**Arabidopsis thaliana NADP-ME1 NADP-dependent malic enzyme 1**

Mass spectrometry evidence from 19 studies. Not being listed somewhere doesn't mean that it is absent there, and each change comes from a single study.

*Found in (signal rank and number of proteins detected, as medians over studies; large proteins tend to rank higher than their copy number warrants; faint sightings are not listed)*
seed  rank 130 of 1400 (3 studies, 71 to 130)
dry seed  rank 200 of 2800 (1 study)
root  rank 740 of 7600 (3 studies, 490 to 1700)
seedling  rank 730 of 5000 (7 studies, 430 to 3400)

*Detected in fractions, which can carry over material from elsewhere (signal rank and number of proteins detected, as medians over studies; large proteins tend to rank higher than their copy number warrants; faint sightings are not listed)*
seed, polysomes  rank 140 of 5300 (1 study)
seed, monosomes  rank 210 of 6300 (1 study)
hypocotyl, cytosol  rank 350 of 2900 (1 study)

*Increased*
Cvi-0 vs Col-0, imbibed seeds, monosomal fraction, in seeds of Arabidopsis thaliana accession Cvi-0 vs seeds of Arabidopsis thaliana accession Col-0: 8.6x (n=3)
Cvi-0 vs Col-0, imbibed seeds, polysomal fraction, in seeds of Arabidopsis thaliana accession Cvi-0 vs seeds of Arabidopsis thaliana accession Col-0: 7.1x (n=3)
150 mM NaCl for 2 days vs untreated, in bes1-D, in seedlings of Arabidopsis thaliana bes1-D mutant: 2.6x (n=3)
carbon starvation vs control with carbon, in atg5 knockout, in Arabidopsis thaliana plants: 4x (n=4)
nitrogen starvation vs control with nitrogen, in atg5 knockout, in Arabidopsis thaliana plants: 1.8x (n=4)
nitrogen starvation vs control with nitrogen, in atg7 knockout, in Arabidopsis thaliana plants: 3.9x (n=4)
carbon starvation vs control with carbon, in atg8 nine-gene mutant, in Arabidopsis thaliana plants: 1.6x (n=4)
nitrogen starvation vs control with nitrogen, in atg8 nine-gene mutant, in Arabidopsis thaliana plants: 4.9x (n=4)

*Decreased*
YFP-AFP2 overexpression vs dwa1 dwa2 double mutant, both in dwa1 dwa2 background, in dry seeds of Arabidopsis thaliana: 1.8x (n=3)
G. diazotrophicus PAL5 volatiles (21 days) vs no volatiles, in roots of Arabidopsis thaliana seedlings: 2.3x (n=3)
10 mM KNO3 vs 1 mM KNO3, in anac mutant, in roots of 11-day-old Arabidopsis thaliana seedlings: 1.6x (n=3)
48 h vs 26 h after imbibition, in seeds of Arabidopsis thaliana Col-0: 2.5x (n=3)
72 h vs 48 h after imbibition, in seeds of Arabidopsis thaliana Col-0: 2.5x (n=3)
imbibed (48 h) vs freshly harvested seeds, polysomal fraction, in seeds of Arabidopsis thaliana accession Col-0: 4.2x (n=3)
96 h white light vs 0 h (etiolated), in whole seedlings of Arabidopsis thaliana Col-0 grown 3 days in the dark: 1.9x (n=3)
heterozygous uS10c deletion vs wild type, in 3-day-old Arabidopsis thaliana seedlings: 1.6x (n=3)